== Homo sapiens DHTKD1 – 2-oxoadipate dehydrogenase complex component E1 [Q96HY7] (entries 1 to 263 of 526) ==

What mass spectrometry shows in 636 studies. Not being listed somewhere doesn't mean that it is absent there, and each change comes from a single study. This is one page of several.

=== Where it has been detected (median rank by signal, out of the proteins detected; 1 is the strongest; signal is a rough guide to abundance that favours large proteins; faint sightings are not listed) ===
  hepatocyte spheroids [no. 420 of 3200 (3 studies, 400 to 690)]
  hepatocytes [no. 450 of 3500 (7 studies, 330 to 1000)]
  liver spheroids [no. 480 of 3700 (2 studies)]
  kidney tubulointerstitium [no. 740 of 6800 (1 study)]
  transplanted colon organoids [no. 640 of 4700 (1 study)]
  kidney cortex [no. 670 of 4600 (2 studies, 510 to 840)]
  prostate tumor orthograft (Homo sapiens with Mus musculus) [no. 550 of 3000 (1 study)]
  induced hepatocytes [no. 810 of 5900 (1 study)]
  kidney tubules [no. 820 of 5000 (1 study)]
  primary hepatocytes [no. 820 of 4900 (3 studies, 420 to 860)]
  T47D cells [no. 860 of 4800 (7 studies, 300 to 1800)]
  NCI-H660 cells [no. 1300 of 9500 (1 study)]
  cervical squamous cell carcinoma cells [no. 1100 of 6300 (1 study)]
  liver [no. 950 of 4700 (20 studies, middle half 630 to 1200)]
  Merkel cell carcinoma xenograft tumor (Homo sapiens with Mus musculus) [no. 1400 of 11000 (1 study)]
  proximal tubular epithelial cells [no. 1100 of 6400 (1 study)]
  cultured breast cell line [no. 1300 of 6900 (1 study)]
  heart left ventricle [no. 1100 of 5500 (3 studies, 590 to 1600)]
  diffuse intrinsic pontine glioma cells [no. 960 of 3800 (1 study)]
  mammary xenograft tumor (Homo sapiens with Mus musculus) [no. 1400 of 8100 (1 study)]
  Caco-2 cells [no. 1300 of 6800 (3 studies, 580 to 1800)]
  BT-20 cells [no. 1200 of 6000 (2 studies, 1000 to 1500)]
  kidney [no. 960 of 3600 (6 studies, 700 to 2100)]
  WaGa cells (Homo sapiens with Merkel cell polyomavirus) [no. 1100 of 4200 (1 study)]
  MUTZ-3 cells [no. 1100 of 4200 (1 study)]
  left ventricle [no. 1200 of 5000 (5 studies, 850 to 1400)]
  mammary epithelial and breast cancer cell lines [no. 1100 of 4300 (1 study)]
  right atrium [no. 1300 of 5200 (2 studies, 1200 to 1300)]
  iPSC-derived neural cells [no. 1600 of 8300 (1 study)]
  MEL202 R625G-DEG cells [no. 1600 of 7900 (1 study)]
  PEO1 cells [no. 1400 of 6300 (1 study)]
  HepaRG cells [no. 890 of 2400 (1 study)]
  skeletal muscle fibers [no. 880 of 2300 (2 studies, 520 to 1200)]
  CD4+ CAR-T cells [no. 1400 of 5100 (1 study)]
  left atrium [no. 1400 of 5300 (1 study)]
  H292 cells [no. 780 of 1700 (1 study)]
  iPSC-derived microglia [no. 1600 of 6700 (2 studies, 1300 to 1900)]
  metastatic pancreatic ductal adenocarcinoma tumor [no. 1600 of 7000 (1 study)]
  BT-474 cells [no. 1500 of 5800 (4 studies, 550 to 2100)]
  N/TERT-1 keratinocytes [no. 1600 of 6900 (1 study)]
  GSC456 glioblastoma stem cells [no. 1700 of 7000 (1 study)]
  SK-MEL-239 cells [no. 1400 of 4700 (1 study)]
  PeTa cells [no. 1200 of 3700 (1 study)]
  MDA-MB-415 cells [no. 1300 of 4000 (1 study)]
  HCC1937 cells [no. 1300 of 4100 (1 study)]
  cardiac organoids [no. 1500 of 5200 (2 studies, 1400 to 1600)]
  SK-BR-3 cells [no. 1400 of 4400 (2 studies, 1200 to 1600)]
  SK-N-BE(2) cells [no. 1800 of 6600 (2 studies, 1400 to 2100)]
  RC-K8 cells [no. 2000 of 7800 (1 study)]
  ACH-3P cells [no. 1100 of 2600 (1 study)]
  cultured adipocytes [no. 1800 of 6000 (1 study)]
  TEX cells [no. 1900 of 6800 (1 study)]
  MCF-7 cells [no. 1600 of 4600 (28 studies, middle half 1000 to 1800)]
  COR-L24 cells [no. 2100 of 8500 (1 study)]
  LGG275 astrocytoma cells [no. 1700 of 5300 (1 study)]
  exocrine pancreas [no. 1800 of 5800 (2 studies, 1500 to 2000)]
  MNT-1 cells [no. 1800 of 5800 (2 studies, 1500 to 2100)]
  SK-MEL-2 cells [no. 1900 of 6600 (1 study)]
  BE(2)-C cells [no. 1700 of 5400 (2 studies, 1100 to 2400)]
  myocardium [no. 1300 of 2800 (1 study)]
  granulosa cells [no. 1500 of 4000 (4 studies, 700 to 1800)]
  SK-N-BE(2) cells (Homo sapiens with Human alphaherpesvirus 3) [no. 1800 of 5600 (1 study)]
  MDA-MB-468 cells [no. 1800 of 5600 (5 studies, 1600 to 2200)]
  bladder cancer cell lines [no. 1700 of 4900 (1 study)]
  MCF7 and T47D cells [no. 2100 of 7400 (1 study)]
  ovarian clear cell carcinoma cells [no. 1900 of 6100 (1 study)]
  exocrine pancreas parenchyma [no. 1200 of 2500 (1 study)]
  induced neurons [no. 2100 of 7600 (3 studies, 1400 to 2700)]
  choroid plexus organoids [no. 2000 of 6300 (1 study)]
  differentiated neural progenitor cells [no. 1900 of 5900 (1 study)]
  HMy2.C1R cells [no. 2200 of 7700 (1 study)]
  right ventricle myocardium [no. 1300 of 2600 (1 study)]
  cancer cell lines [no. 2100 of 6900 (2 studies, 1800 to 2400)]
  MKL-1 cells (Homo sapiens with Merkel cell polyomavirus) [no. 1600 of 3900 (1 study)]
  NCI-H2030 cells [no. 1900 of 5600 (2 studies, 1700 to 2100)]
  NCI-H292 cells [no. 1100 of 2000 (1 study)]
  embryonic stem cells [no. 2200 of 7200 (5 studies, 1700 to 2800)]
  KYSE-270 cells [no. 2300 of 8300 (1 study)]
  NCI-H929 cells [no. 2400 of 8500 (1 study)]
  pancreas [no. 2000 of 5400 (4 studies, 1300 to 2800)]
  22Rv1 cells [no. 2000 of 5600 (6 studies, 1000 to 3700)]
  glioblastoma stem cells [no. 1300 of 2500 (1 study)]
  interventricular septum [no. 2000 of 5400 (1 study)]
  heart [no. 1800 of 4200 (3 studies, 1600 to 2400)]
  VCaP cells [no. 2200 of 6300 (2 studies, 1600 to 2700)]
  iPSC-derived cardiomyocytes [no. 2100 of 6100 (6 studies, 1600 to 4500)]
  pancreatic islets [no. 2100 of 5800 (2 studies, 1000 to 3200)]
  iPSC-derived cardiac cells [no. 2300 of 6800 (1 study)]
  NBL-S cells [no. 1700 of 3900 (1 study)]
  BT-549 cells [no. 2100 of 5900 (4 studies, 1600 to 2400)]
  UPMM3 cells [no. 1600 of 3200 (1 study)]
  Huh7 cells (Homo sapiens with MERS coronavirus) [no. 2400 of 6900 (1 study)]
  2102Ep cells [no. 1600 of 3200 (1 study)]
  MIA PaCa-2 cells [no. 2300 of 6100 (8 studies, middle half 1800 to 2500)]
  retinal pigment epithelium [no. 2500 of 7100 (1 study)]
  TT cells [no. 2600 of 8100 (1 study)]
  brain [no. 2200 of 5700 (2 studies, 1900 to 2600)]
  A549 cells (Homo sapiens with Influenza A virus) [no. 2800 of 8800 (2 studies, 2400 to 3100)]
  neural progenitor cells [no. 2500 of 7300 (3 studies, 2300 to 4000)]
  HBLAK cells [no. 1500 of 2400 (1 study)]
  occipital artery [no. 1900 of 4200 (1 study)]
  D283 Med cells [no. 2900 of 9600 (1 study)]
  left ventricle myocardium [no. 1600 of 2700 (2 studies, 1200 to 1900)]
  A431 cells [no. 2700 of 7900 (3 studies, 2300 to 2800)]
  AsPC-1 cells [no. 2200 of 5300 (2 studies, 1800 to 2600)]
  NB1 cells [no. 2800 of 8300 (2 studies, 1700 to 3900)]
  293T cells (Homo sapiens with Severe acute respiratory syndrome coronavirus 2) [no. 2700 of 7600 (1 study)]
  iPSC-derived neuronal cells [no. 2700 of 7600 (1 study)]
  pancreatic cancer cells [no. 2400 of 6300 (3 studies, 1700 to 4200)]
  OVCAR-3 cells [no. 2900 of 8700 (2 studies, 1600 to 4100)]
  MCF10A cells [no. 2500 of 6800 (6 studies, 1300 to 3600)]
  skeletal muscle [no. 1900 of 3700 (4 studies, 700 to 3500)]
  Calu-3 cells [no. 2700 of 7400 (2 studies, 2000 to 3400)]
  iPSC-derived macrophages [no. 3000 of 9100 (1 study)]
  293T cells [no. 2700 of 7600 (1 study)]
  Ishikawa cells [no. 2600 of 6800 (1 study)]
  Huh7 cells (Homo sapiens with SARS coronavirus) [no. 2500 of 6500 (1 study)]
  Calu-3 cells (Homo sapiens with Severe acute respiratory syndrome coronavirus 2) [no. 2700 of 7400 (3 studies, 2100 to 3400)]
  SF188 cells [no. 1600 of 2800 (1 study)]
  induced pluripotent stem cells [no. 2800 of 7700 (14 studies, middle half 2200 to 3700)]
  astrocytes [no. 2400 of 5600 (1 study)]
  SK-MEL-28 cells [no. 3300 of 11000 (1 study)]
  BT12 cells [no. 1500 of 2400 (1 study)]
  valve interstitial cells [no. 2800 of 7600 (1 study)]
  NCI-H1568 cells [no. 2700 of 7200 (1 study)]
  UPMM2 cells [no. 1800 of 3000 (1 study)]
  adipocytes [no. 2000 of 3700 (2 studies, 1800 to 2200)]
  breast tumor [no. 2400 of 5700 (2 studies, 1800 to 3100)]
  iPSC-derived cortical neurons [no. 2400 of 5500 (2 studies, 2100 to 2700)]
  BLM cells [no. 2900 of 7700 (1 study)]
  umbilical vein endothelial cells [no. 2600 of 6500 (1 study)]
  Capan-2 cells [no. 2300 of 4900 (1 study)]
  double-positive cells [no. 2500 of 5800 (1 study)]
  neuroblastoma cells [no. 2000 of 3800 (1 study)]
  bone marrow plasma cells [no. 2300 of 4900 (2 studies, 2000 to 2600)]
  KCNR cells [no. 3100 of 8700 (1 study)]
  pancreatic duct-like organoids [no. 2400 of 5200 (2 studies, 2200 to 2600)]
  neurons [no. 2500 of 5800 (1 study)]
  cortical organoids [no. 2300 of 4900 (4 studies, 2100 to 3000)]
  iPSC-derived retinal pigment epithelium [no. 2900 of 7600 (1 study)]
  HAP1 cells [no. 2800 of 7100 (11 studies, middle half 2300 to 3000)]
  prostate cancer cells [no. 3300 of 9600 (1 study)]
  cerebral organoids [no. 2700 of 6500 (6 studies, 1100 to 4300)]
  pelvis bone marrow [no. 2500 of 5500 (1 study)]
  pericytes [no. 2700 of 6500 (1 study)]
  breast [no. 2600 of 5900 (1 study)]
  colorectal cancer organoids [no. 2700 of 6300 (2 studies, 2600 to 2800)]
  astrocytes (Homo sapiens with Human immunodeficiency virus 1 with Severe acute respiratory syndrome coronavirus 2) [no. 2500 of 5600 (1 study)]
  KBM-7 cells [no. 3000 of 7500 (1 study)]
  RH36 cells [no. 2200 of 4300 (1 study)]
  Ramos cells [no. 2800 of 6600 (3 studies, 2600 to 4200)]
  astrocytes (Homo sapiens with Severe acute respiratory syndrome coronavirus 2) [no. 2600 of 5600 (1 study)]
  acute myeloid leukemia cells [no. 2300 of 4300 (1 study)]
  K029A cells [no. 2800 of 6600 (1 study)]
  pluripotent stem cell-derived neurons [no. 2200 of 4100 (1 study)]
  IMR-32 cells [no. 2000 of 3200 (1 study)]
  THP-1 cells (Homo sapiens with Semliki Forest virus) [no. 2400 of 4900 (1 study)]
  Caco-2 cells (Homo sapiens with Severe acute respiratory syndrome coronavirus 2) [no. 2500 of 5200 (3 studies, 1900 to 3300)]
  medulloblastoma tumor [no. 3200 of 8300 (1 study)]
  SU.86.86 cells [no. 3100 of 7900 (1 study)]
  hepatocyte-like cells [no. 2000 of 3300 (1 study)]
  OMM2.3 cells [no. 2000 of 3300 (1 study)]
  right atrial appendage [no. 2200 of 3900 (1 study)]
  telencephalic organoids [no. 2700 of 5900 (1 study)]
  soleus muscle [no. 2400 of 4700 (2 studies, 1000 to 3800)]
  NALM-6 cells [no. 3200 of 8100 (1 study)]
  Hs 578T cells [no. 2700 of 5800 (1 study)]
  prostate cancer organoids [no. 3000 of 7100 (1 study)]
  HEK293T cells [no. 2700 of 5800 (27 studies, middle half 2300 to 3400)]
  trophectoderm-like cells [no. 3300 of 8600 (1 study)]
  THP-1 macrophages (Homo sapiens with Vaccinia virus) [no. 3000 of 7200 (1 study)]
  Huh7 cells (Homo sapiens with Severe acute respiratory syndrome coronavirus 2) [no. 2800 of 5900 (2 studies, 2700 to 2800)]
  A431/CCKBR cells [no. 2100 of 3500 (1 study)]
  kidney tubular epithelial cells [no. 3500 of 9200 (1 study)]
  GP2d cells [no. 2800 of 6200 (1 study)]
  UPMD2 cells [no. 2000 of 3200 (1 study)]
  iPSC-derived neurons [no. 3000 of 6800 (6 studies, 1900 to 4600)]
  prefrontal cortex [no. 3400 of 8500 (1 study)]
  blastocyst [no. 2800 of 5800 (1 study)]
  Huh7 cells [no. 3200 of 7500 (6 studies, 2500 to 5500)]
  143B cells [no. 2500 of 4500 (1 study)]
  SK-N-BE(2)-C cells [no. 2500 of 4700 (1 study)]
  placenta barrier model [no. 3100 of 7000 (1 study)]
  patient-derived tumoroids [no. 3000 of 6600 (1 study)]
  pancreatic tumor [no. 3400 of 8200 (2 studies, 2700 to 4100)]
  SEM cells [no. 3400 of 8100 (1 study)]
  bile duct [no. 2600 of 4600 (1 study)]
  SCaBER cells [no. 2800 of 5400 (1 study)]
  MCF7-TR cells [no. 2100 of 3100 (1 study)]
  A549 cells (Homo sapiens with Simian adenovirus Y25 with Severe acute respiratory syndrome coronavirus 2) [no. 3000 of 6400 (1 study)]
  T2 cells [no. 2600 of 4700 (1 study)]
  patient-derived glioblastoma cells [no. 2400 of 4100 (1 study)]
  NT2 cells [no. 3000 of 6100 (2 studies, 1200 to 4700)]
  SH-SY5Y cells [no. 3300 of 7500 (12 studies, middle half 2600 to 3900)]
  cardiac microtissue [no. 2200 of 3300 (1 study)]
  skin-derived mast cells [no. 2400 of 4100 (1 study)]
  luminal progenitor cells [no. 2900 of 5800 (1 study)]
  vertebra bone marrow [no. 2800 of 5400 (1 study)]
  C-28/I2 cells [no. 2400 of 3800 (1 study)]
  CaOV3 cells [no. 2700 of 5000 (1 study)]
  MD55A3 cells [no. 3400 of 7700 (1 study)]
  craniopharyngioma [no. 2300 of 3600 (1 study)]
  skin tumor [no. 3100 of 6500 (1 study)]
  peripheral blood AML blasts [no. 2900 of 5500 (1 study)]
  A549-hACE2 cells [no. 3200 of 6700 (1 study)]
  RERF-LC-KJ cells [no. 2200 of 3300 (1 study)]
  gastric cancer cell lines [no. 3400 of 7500 (1 study)]
  skull bone marrow [no. 2600 of 4300 (1 study)]
  A549-hACE2 cells (Homo sapiens with Severe acute respiratory syndrome coronavirus 2) [no. 3200 of 6700 (1 study)]
  lung tumor [no. 3200 of 6600 (3 studies, 2400 to 3700)]
  lung [no. 3700 of 8800 (3 studies, 2200 to 4900)]
  nasal mucosa [no. 2500 of 4000 (1 study)]
  colon [no. 3000 of 5600 (2 studies, 1700 to 4200)]
  THP-1 macrophages [no. 3200 of 6300 (2 studies, 3100 to 3200)]
  renal proximal tubular epithelial cells (Homo sapiens with BK polyomavirus) [no. 3400 of 7500 (1 study)]
  iPSC-derived myoblasts [no. 3000 of 5700 (1 study)]
  ovarian tumor [no. 3400 of 7300 (3 studies, 3200 to 4000)]
  Ewing sarcoma xenograft tumors (Homo sapiens with Mus musculus) [no. 3000 of 5600 (1 study)]
  HCCLM3 cells [no. 3000 of 5800 (1 study)]
  temporal artery [no. 2600 of 4200 (1 study)]
  pericytes (Homo sapiens with Human immunodeficiency virus 1 with Severe acute respiratory syndrome coronavirus 2) [no. 3200 of 6500 (1 study)]
  stem cell-derived cardiomyocyte aggregates [no. 2500 of 4000 (1 study)]
  LNCaP cells [no. 3300 of 6600 (3 studies, 2700 to 4300)]
  fibroblasts (Homo sapiens with Human betaherpesvirus 5) [no. 3300 of 6900 (1 study)]
  esophagus [no. 3100 of 6000 (1 study)]
  CD8+ CAR-T cells [no. 3200 of 6400 (1 study)]
  MFM223 and MDA-MB-231 cells [no. 3300 of 6900 (1 study)]
  THP-1 cells [no. 3100 of 6000 (9 studies, middle half 3000 to 3300)]
  cerebral cortex [no. 3200 of 6200 (2 studies, 2500 to 3800)]
  MAST109 cells [no. 3800 of 8700 (1 study)]
  glioma stem cells [no. 3700 of 8500 (2 studies, 3700 to 3800)]
  KURAMOCHI cells [no. 2900 of 5100 (1 study)]
  colon organoids [no. 3000 of 5400 (2 studies, 2200 to 3800)]
  thoracic aorta [no. 3400 of 6800 (1 study)]
  HaCaT cells [no. 3700 of 8400 (3 studies, 3200 to 4100)]
  1321N1 cells [no. 4200 of 11000 (1 study)]
  medulloblastoma [no. 3600 of 7700 (2 studies, 3100 to 4000)]
  MV4-11 cells [no. 3300 of 6700 (3 studies, 2600 to 4200)]
  T-REx-293 cells [no. 3900 of 8900 (1 study)]
  pericytes (Homo sapiens with Severe acute respiratory syndrome coronavirus 2) [no. 3300 of 6500 (1 study)]
  iPS cells [no. 3500 of 7100 (2 studies, 2400 to 4500)]
  MEG-01 cells [no. 3500 of 7300 (2 studies, 2300 to 4600)]
  JeKo-1 cells [no. 3000 of 5500 (1 study)]
  HEK293 Flp-In cells [no. 3800 of 8400 (1 study)]
  U937 cells [no. 3300 of 6400 (3 studies, 1200 to 4100)]
  limbal epithelial stem cells [no. 2600 of 4100 (1 study)]
  peripheral blood leukemia cells [no. 3100 of 5600 (3 studies, 2200 to 3400)]
  Mast97 cells [no. 3900 of 8700 (1 study)]
  NLF cells [no. 2500 of 3600 (1 study)]
  subcutaneous adipose tissue [no. 2600 of 3900 (1 study)]
  HFFF-TERT fibroblasts (Homo sapiens with Human betaherpesvirus 5) [no. 3500 of 7000 (2 studies, 3400 to 3600)]
  embryoid bodies [no. 3600 of 7200 (1 study)]
  liver metastasis [no. 3500 of 7000 (1 study)]
  A-498 cells [no. 3600 of 7400 (1 study)]
  HMC3 cells [no. 3800 of 8100 (2 studies, 3400 to 4200)]
  renal proximal tubular epithelial cells [no. 3700 of 7500 (1 study)]
  skin [no. 2900 of 4700 (1 study)]
  HEK293 cells [no. 3600 of 7100 (30 studies, middle half 2800 to 4400)]
  HPAC cells [no. 3300 of 6100 (1 study)]
  HaCaT cells (Homo sapiens with Human alphaherpesvirus 1) [no. 3300 of 5800 (1 study)]
  melanoma [no. 3700 of 7300 (1 study)]
  fibroblasts (Homo sapiens with Murine respirovirus) [no. 3700 of 7300 (1 study)]
  SCC13 cells [no. 2800 of 4400 (1 study)]